== Transcriptional regulator (SCO5622), Streptomyces coelicolor ==

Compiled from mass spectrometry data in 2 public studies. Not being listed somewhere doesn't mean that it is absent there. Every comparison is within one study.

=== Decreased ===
M1152 vs M145 at 33 h after inoculation [mycelium of Streptomyces coelicolor M1152 from batch fermentations vs mycelium of Streptomyces coelicolor M145 from batch fermentations]: quantified only in M145 33 h (n=3)
strain 2H1I vs wild type [Streptomyces coelicolor colonies grown on SFM agar]: 1.8x (n=3)
strain 8H1B vs wild type [Streptomyces coelicolor colonies grown on SFM agar]: 1.7x (n=3)
strain 9H1A vs wild type [Streptomyces coelicolor colonies grown on SFM agar]: 2x (n=3)